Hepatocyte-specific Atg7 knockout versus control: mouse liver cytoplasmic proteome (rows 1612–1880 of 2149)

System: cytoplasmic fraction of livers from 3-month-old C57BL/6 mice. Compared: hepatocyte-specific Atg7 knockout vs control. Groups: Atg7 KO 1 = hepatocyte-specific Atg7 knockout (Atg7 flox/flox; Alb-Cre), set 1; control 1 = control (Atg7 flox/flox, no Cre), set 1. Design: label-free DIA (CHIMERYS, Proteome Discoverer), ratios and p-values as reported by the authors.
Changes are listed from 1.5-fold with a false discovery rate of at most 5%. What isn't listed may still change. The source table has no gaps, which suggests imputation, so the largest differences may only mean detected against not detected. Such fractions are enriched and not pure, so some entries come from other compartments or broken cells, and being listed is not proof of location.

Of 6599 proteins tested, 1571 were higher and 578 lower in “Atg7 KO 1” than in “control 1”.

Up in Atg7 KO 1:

| gene name | protein | fold |
| --- | --- | --- |
| Nmi | N-myc-interactor | 2.3× |
| Abhd16a | Phosphatidylserine lipase ABHD16A | 2.3× |
| Inpp5f | Phosphatidylinositide phosphatase SAC2 | 2.3× |
| Aifm2 | Ferroptosis suppressor protein 1 | 2.3× |
| Tmlhe | Trimethyllysine dioxygenase, mitochondrial | 2.3× |
| Tsg101 | Tumor susceptibility gene 101 protein | 2.3× |
| Rtn3 | Reticulon-3 | 2.3× |
| Smg8 | Nonsense-mediated mRNA decay factor SMG8 | 2.3× |
| Asph | Aspartyl/asparaginyl beta-hydroxylase | 2.3× |
| Rras | Ras-related protein R-Ras | 2.3× |
| Mblac2 | Acyl-coenzyme A thioesterase MBLAC2 | 2.2× |
| Ythdc2 | 3'-5' RNA helicase YTHDC2 | 2.2× |
| Fkbp1a | Peptidyl-prolyl cis-trans isomerase FKBP1A | 2.2× |
| Bcap31 | B-cell receptor-associated protein 31 | 2.2× |
| Lnpk | Endoplasmic reticulum junction formation protein lunapark | 2.2× |
| Use1 | Vesicle transport protein USE1 | 2.2× |
| Cog2 | Conserved oligomeric Golgi complex subunit 2 | 2.2× |
| Txn | Thioredoxin | 2.2× |
| Cog5 | Conserved oligomeric Golgi complex subunit 5 | 2.2× |
| Ctu1 | Cytoplasmic tRNA 2-thiolation protein 1 | 2.2× |
| Tmem259 | Membralin | 2.2× |
| Alg9 | Alpha-1,2-mannosyltransferase ALG9 | 2.2× |
| Pcyox1 | Prenylcysteine oxidase 1 | 2.2× |
| Wdr11 | WD repeat-containing protein 11 | 2.2× |
| Ankrd44 | Serine/threonine-protein phosphatase 6 regulatory ankyrin repeat subunit B | 2.2× |
| Supt5h | Transcription elongation factor SPT5 | 2.2× |
| Fbxo21 | F-box only protein 21 | 2.2× |
| Ywhah | 14-3-3 protein eta | 2.2× |
| Cad | Multifunctional protein CAD | 2.2× |
| Ubac1 | Ubiquitin-associated domain-containing protein 1 | 2.2× |
| Tmem135 | Transmembrane protein 135 | 2.2× |
| Lpcat3 | Lysophospholipid acyltransferase 5 | 2.2× |
| Tnpo3 | Transportin-3 | 2.2× |
| Ywhaz | 14-3-3 protein zeta/delta | 2.2× |
| Esyt1 | Extended synaptotagmin-1 | 2.2× |
| Odr4 | Protein odr-4 homolog | 2.2× |
| Brox | BRO1 domain-containing protein BROX | 2.2× |
| Clic1 | Chloride intracellular channel protein 1 | 2.2× |
| Tmem35b | Transmembrane protein 35B | 2.2× |
| Mpi | Mannose-6-phosphate isomerase | 2.2× |
| Phactr4 | Phosphatase and actin regulator 4 | 2.2× |
| Bsdc1 | BSD domain-containing protein 1 | 2.2× |
| Tmem129 | E3 ubiquitin-protein ligase TM129 | 2.2× |
| Cog4 | Conserved oligomeric Golgi complex subunit 4 | 2.2× |
| Abracl | Costars family protein ABRACL | 2.2× |
| Tpm1 | Tropomyosin alpha-1 chain | 2.2× |
| Nrbf2 | Nuclear receptor-binding factor 2 | 2.2× |
| Atp6v1a | V-type proton ATPase catalytic subunit A | 2.2× |
| Ap5z1 | AP-5 complex subunit zeta-1 | 2.2× |
| Adss2 | Adenylosuccinate synthetase isozyme 2 | 2.2× |
| Map4 | Microtubule-associated protein 4 | 2.2× |
| Asah1 | Acid ceramidase | 2.2× |
| Prxl2a | Peroxiredoxin-like 2A | 2.2× |
| Atp2a2 | Sarcoplasmic/endoplasmic reticulum calcium ATPase 2 | 2.2× |
| Prdx3 | Thioredoxin-dependent peroxide reductase, mitochondrial | 2.2× |
| Babam2 | BRISC and BRCA1-A complex member 2 | 2.2× |
| Dctn1 | Dynactin subunit 1 | 2.2× |
| Tbcb | Tubulin-folding cofactor B | 2.2× |
| Napg | Gamma-soluble NSF attachment protein | 2.2× |
| Lztfl1 | Leucine zipper transcription factor-like protein 1 | 2.2× |
| Alcam | CD166 antigen | 2.2× |
| Ifi35 | Interferon-induced 35 kDa protein homolog | 2.2× |
| Chmp6 | Charged multivesicular body protein 6 | 2.2× |
| Ypel5 | Protein yippee-like 5 | 2.2× |
| Rab6a | Ras-related protein Rab-6A | 2.2× |
| Pdxdc1 | Pyridoxal-dependent decarboxylase domain-containing protein 1 | 2.2× |
| Ncf4 | Neutrophil cytosol factor 4 | 2.2× |
| Stx18 | Syntaxin-18 | 2.2× |
| Setd6 | N-lysine methyltransferase SETD6 | 2.2× |
| Atxn10 | Ataxin-10 | 2.2× |
| Pxmp4 | Peroxisomal membrane protein 4 | 2.2× |
| Wdr1 | WD repeat-containing protein 1 | 2.2× |
| Nln | Neurolysin, mitochondrial | 2.2× |
| Ctu2 | Cytoplasmic tRNA 2-thiolation protein 2 | 2.2× |
| Amfr | E3 ubiquitin-protein ligase AMFR | 2.2× |
| Clasp1 | CLIP-associating protein 1 | 2.2× |
| Ptpra | Receptor-type tyrosine-protein phosphatase alpha | 2.2× |
| Pex11b | Peroxisomal membrane protein 11B | 2.2× |
| Prmt1 | Protein arginine N-methyltransferase 1 | 2.2× |
| Shtn1 | Shootin-1 | 2.2× |
| Naa30 | N-alpha-acetyltransferase 30 | 2.2× |
| Txnrd3 | Thioredoxin reductase 3 | 2.2× |
| Tbcc | Tubulin-specific chaperone C | 2.1× |
| Klc4 | Kinesin light chain 4 | 2.1× |
| Cyp2c70 | Cytochrome P450 2C70 | 2.1× |
| Vps53 | Vacuolar protein sorting-associated protein 53 homolog | 2.1× |
| Yif1a | Protein YIF1A | 2.1× |
| Psmd10 | 26S proteasome non-ATPase regulatory subunit 10 | 2.1× |
| Ift25 | Intraflagellar transport protein 25 homolog | 2.1× |
| Lrrfip1 | Leucine-rich repeat flightless-interacting protein 1 | 2.1× |
| Zw10 | Centromere/kinetochore protein zw10 homolog | 2.1× |
| Slc67a1 | Solute carrier family 22 member 18 | 2.1× |
| Actr10 | Actin-related protein 10 | 2.1× |
| Arpin | Arpin | 2.1× |
| Gale | UDP-glucose 4-epimerase | 2.1× |
| Pex16 | Peroxisomal membrane protein PEX16 | 2.1× |
| Arhgdia | Rho GDP-dissociation inhibitor 1 | 2.1× |
| Git2 | ARF GTPase-activating protein GIT2 | 2.1× |
| Chchd5 | Coiled-coil-helix-coiled-coil-helix domain-containing protein 5 | 2.1× |
| Apmap | Adipocyte plasma membrane-associated protein | 2.1× |
| Tmem245 | Transmembrane protein 245 | 2.1× |
| Akr1b8 | Aldose reductase-related protein 2 | 2.1× |
| Cfl1 | Cofilin-1 | 2.1× |
| Trappc6b | Trafficking protein particle complex subunit 6B | 2.1× |
| Psmg2 | Proteasome assembly chaperone 2 | 2.1× |
| Myl6 | Myosin light polypeptide 6 | 2.1× |
| Pfdn2 | Prefoldin subunit 2 | 2.1× |
| Klhdc4 | Kelch domain-containing protein 4 | 2.1× |
| Bola2 | BolA-like protein 2 | 2.1× |
| P2rx4 | P2X purinoceptor 4 | 2.1× |
| Arhgap25 | Rho GTPase-activating protein 25 | 2.1× |
| Snx18 | Sorting nexin-18 | 2.1× |
| Xdh | Xanthine dehydrogenase/oxidase | 2.1× |
| Mcur1 | Mitochondrial calcium uniporter regulator 1 | 2.1× |
| Znfx1 | NFX1-type zinc finger-containing protein 1 | 2.1× |
| Aqp11 | Aquaporin-11 | 2.1× |
| Wdr37 | WD repeat-containing protein 37 | 2.1× |
| Hpx | Hemopexin | 2.1× |
| Adsl | Adenylosuccinate lyase | 2.1× |
| Scyl3 | Protein-associating with the carboxyl-terminal domain of ezrin | 2.1× |
| Arf4 | ADP-ribosylation factor 4 | 2.1× |
| Gpx4 | Phospholipid hydroperoxide glutathione peroxidase GPX4 | 2.1× |
| Tbc1d24 | TBC1 domain family member 24 | 2.1× |
| Ganab | Neutral alpha-glucosidase AB | 2.1× |
| Cap1 | Adenylyl cyclase-associated protein 1 | 2.1× |
| Ppp1r2 | Protein phosphatase inhibitor 2 | 2.1× |
| Abhd5 | 1-acylglycerol-3-phosphate O-acyltransferase ABHD5 | 2.1× |
| Sirt5 | NAD-dependent protein deacylase sirtuin-5, mitochondrial | 2.1× |
| Dohh | Deoxyhypusine hydroxylase | 2.1× |
| Arap1 | Arf-GAP with Rho-GAP domain, ANK repeat and PH domain-containing protein 1 | 2.1× |
| Txnl1 | Thioredoxin-like protein 1 | 2.1× |
| F10 | Coagulation factor X | 2.1× |
| Ipo7 | Importin-7 | 2.1× |
| Aip | AH receptor-interacting protein | 2.1× |
| Tmem120a | Transmembrane protein 120A | 2.1× |
| Rab3gap1 | Rab3 GTPase-activating protein catalytic subunit | 2.1× |
| Alg8 | Dolichyl pyrophosphate Glc1Man9GlcNAc2 alpha-1,3-glucosyltransferase | 2.1× |
| Sgpl1 | Sphingosine-1-phosphate lyase 1 | 2.1× |
| Golga5 | Golgin subfamily A member 5 | 2.1× |
| Tpd52l2 | Tumor protein D54 | 2.1× |
| Akt1s1 | Proline-rich AKT1 substrate 1 | 2.1× |
| Ranbp9 | Ran-binding protein 9 | 2.1× |
| Ppif | Peptidyl-prolyl cis-trans isomerase F, mitochondrial | 2.1× |
| Cnpy3 | Protein canopy homolog 3 | 2.1× |
| Pde3b | cGMP-inhibited 3',5'-cyclic phosphodiesterase 3B | 2× |
| Crat | Carnitine O-acetyltransferase | 2× |
| Uba5 | Ubiquitin-like modifier-activating enzyme 5 | 2× |
| Degs1 | Sphingolipid delta(4)-desaturase DES1 | 2× |
| Pfkl | ATP-dependent 6-phosphofructokinase, liver type | 2× |
| Cyb5r3 | NADH-cytochrome b5 reductase 3 | 2× |
| Mospd2 | Motile sperm domain-containing protein 2 | 2× |
| Atp6v1b2 | V-type proton ATPase subunit B, brain isoform | 2× |
| Lcp1 | Plastin-2 | 2× |
| Rragc | Ras-related GTP-binding protein C | 2× |
| Cog8 | Conserved oligomeric Golgi complex subunit 8 | 2× |
| Eif6 | Eukaryotic translation initiation factor 6 | 2× |
| Impa1 | Inositol monophosphatase 1 | 2× |
| Prkcsh | Glucosidase 2 subunit beta | 2× |
| Hspa1a | Heat shock 70 kDa protein 1A | 2× |
| Arhgef1 | Rho guanine nucleotide exchange factor 1 | 2× |
| Uba6 | Ubiquitin-like modifier-activating enzyme 6 | 2× |
| Trip10 | Cdc42-interacting protein 4 | 2× |
| Ppcs | Phosphopantothenate--cysteine ligase | 2× |
| Tmed10 | Transmembrane emp24 domain-containing protein 10 | 2× |
| Derl2 | Derlin-2 | 2× |
| Rap1gds1 | Rap1 GTPase-GDP dissociation stimulator 1 | 2× |
| Prdx4 | Peroxiredoxin-4 | 2× |
| Lamtor5 | Ragulator complex protein LAMTOR5 | 2× |
| Uba3 | NEDD8-activating enzyme E1 catalytic subunit | 2× |
| Mylk | Myosin light chain kinase, smooth muscle | 2× |
| Ubap2 | Ubiquitin-associated protein 2 | 2× |
| Fam91a1 | Protein FAM91A1 | 2× |
| Becn1 | Beclin-1 | 2× |
| Ddhd2 | Triacylglycerol hydrolase DDHD2 | 2× |
| Inf2 | Inverted formin-2 | 2× |
| Cept1 | Choline/ethanolaminephosphotransferase 1 | 2× |
| Gga3 | ADP-ribosylation factor-binding protein GGA3 | 2× |
| Dmac2l | ATP synthase subunit s, mitochondrial | 2× |
| Fbxl20 | F-box/LRR-repeat protein 20 | 2× |
| Rabac1 | Prenylated Rab acceptor protein 1 | 2× |
| Ctsd | Cathepsin D | 2× |
| Rhoa | Transforming protein RhoA | 2× |
| Polr2g | DNA-directed RNA polymerase II subunit RPB7 | 2× |
| Ogfr | Opioid growth factor receptor | 2× |
| Stbd1 | Starch-binding domain-containing protein 1 | 2× |
| Snx4 | Sorting nexin-4 | 2× |
| Crbn | Protein cereblon | 2× |
| Fabp4 | Fatty acid-binding protein, adipocyte | 2× |
| Amacr | Alpha-methylacyl-CoA racemase | 2× |
| Slc39a7 | Zinc transporter SLC39A7 | 2× |
| Rap1b | Ras-related protein Rap-1b | 2× |
| Cst3 | Cystatin-C | 2× |
| Calu | Calumenin | 2× |
| Ehhadh | Peroxisomal bifunctional enzyme | 2× |
| Ivns1abp | Influenza virus NS1A-binding protein homolog | 2× |
| Ruvbl1 | RuvB-like 1 | 2× |
| Gyg1 | Glycogenin-1 | 2× |
| Tradd | Tumor necrosis factor receptor type 1-associated DEATH domain protein | 2× |
| Supt6h | Transcription elongation factor SPT6 | 2× |
| Exosc6 | Exosome complex component MTR3 | 2× |
| Man2c1 | Alpha-mannosidase 2C1 | 2× |
| Fscn1 | Fascin | 2× |
| Enpp4 | Bis(5'-adenosyl)-triphosphatase enpp4 | 2× |
| Ccdc91 | Coiled-coil domain-containing protein 91 | 2× |
| Nhlrc2 | NHL repeat-containing protein 2 | 2× |
| Scfd1 | Sec1 family domain-containing protein 1 | 2× |
| Yrdc | Threonylcarbamoyl-AMP synthase | 2× |
| Gbe1 | 1,4-alpha-glucan-branching enzyme | 2× |
| Mtmr6 | Phosphatidylinositol-3,5-bisphosphate 3-phosphatase MTMR6 | 2× |
| Arfip2 | Arfaptin-2 | 1.9× |
| Mms19 | MMS19 nucleotide excision repair protein homolog | 1.9× |
| Tmod3 | Tropomodulin-3 | 1.9× |
| Esyt2 | Extended synaptotagmin-2 | 1.9× |
| Dbnl | Drebrin-like protein | 1.9× |
| Gmfb | Glia maturation factor beta | 1.9× |
| Atp6v1e1 | V-type proton ATPase subunit E 1 | 1.9× |
| Peak1 | Inactive tyrosine-protein kinase PEAK1 | 1.9× |
| Stk4 | Serine/threonine-protein kinase 4 | 1.9× |
| Lrrc47 | Leucine-rich repeat-containing protein 47 | 1.9× |
| Vmp1 | Vacuole membrane protein 1 | 1.9× |
| Otud6b | Deubiquitinase OTUD6B | 1.9× |
| Myo6 | Unconventional myosin-VI | 1.9× |
| Mtmr9 | Myotubularin-related protein 9 | 1.9× |
| Myl12b | Myosin regulatory light chain 12B | 1.9× |
| Actbl2 | Beta-actin-like protein 2 | 1.9× |
| Ranbp3 | Ran-binding protein 3 | 1.9× |
| Sh3gl1 | Endophilin-A2 | 1.9× |
| Dync1li2 | Cytoplasmic dynein 1 light intermediate chain 2 | 1.9× |
| Fam114a2 | Protein FAM114A2 | 1.9× |
| Itpa | Inosine triphosphate pyrophosphatase | 1.9× |
| Ipo5 | Importin-5 | 1.9× |
| Fmo5 | Flavin-containing monooxygenase 5 | 1.9× |
| Psmb4 | Proteasome subunit beta type-4 | 1.9× |
| Dock5 | Dedicator of cytokinesis protein 5 | 1.9× |
| Ppp4r3b | Serine/threonine-protein phosphatase 4 regulatory subunit 3B | 1.9× |
| Casp3 | Caspase-3 | 1.9× |
| Vcpip1 | Deubiquitinating protein VCPIP1 | 1.9× |
| Gnai2 | Guanine nucleotide-binding protein G(i) subunit alpha-2 | 1.9× |
| Eps8l2 | Epidermal growth factor receptor kinase substrate 8-like protein 2 | 1.9× |
| Uba2 | SUMO-activating enzyme subunit 2 | 1.9× |
| Sar1b | Small COPII coat GTPase SAR1B | 1.9× |
| Cyb5a | Cytochrome b5 | 1.9× |
| Pcmt1 | Protein-L-isoaspartate(D-aspartate) O-methyltransferase | 1.9× |
| Acbd5 | Acyl-CoA-binding domain-containing protein 5 | 1.9× |
| Mapkapk2 | MAP kinase-activated protein kinase 2 | 1.9× |
| Sae1 | SUMO-activating enzyme subunit 1 | 1.9× |
| Myh9 | Myosin-9 | 1.9× |
| Cdk5 | Cyclin-dependent kinase 5 | 1.9× |
| Rps27a | Ubiquitin-ribosomal protein eS31 fusion protein | 1.9× |
| Pld3 | 5'-3' exonuclease PLD3 | 1.9× |
| Eml2 | Echinoderm microtubule-associated protein-like 2 | 1.9× |
| Prpsap2 | Phosphoribosyl pyrophosphate synthase-associated protein 2 | 1.9× |
| Rnpep | Aminopeptidase B | 1.9× |
| Lamtor3 | Ragulator complex protein LAMTOR3 | 1.9× |
| Slc35b2 | Adenosine 3'-phospho 5'-phosphosulfate transporter 1 | 1.9× |
| Tsen34 | tRNA-splicing endonuclease subunit Sen34 | 1.9× |
| Nras | GTPase NRas | 1.9× |
| Tmed9 | Transmembrane emp24 domain-containing protein 9 | 1.9× |
| Q99KU6 | Bombesin receptor-activated protein C6orf89 homolog | 1.9× |
| Itih2 | Inter-alpha-trypsin inhibitor heavy chain H2 | 1.9× |
| Arf2 | ADP-ribosylation factor 2 | 1.9× |
| Slc35b1 | Solute carrier family 35 member B1 | 1.9× |
| Rab3gap2 | Rab3 GTPase-activating protein non-catalytic subunit | 1.9× |
| Vkorc1 | Vitamin K epoxide reductase complex subunit 1 | 1.9× |
| Cd2ap | CD2-associated protein | 1.9× |
| Nutf2 | Nuclear transport factor 2 | 1.9× |
| Ube4a | Ubiquitin conjugation factor E4 A | 1.9× |
| Dpm1 | Dolichol-phosphate mannosyltransferase subunit 1 | 1.9× |
| Rab18 | Ras-related protein Rab-18 | 1.9× |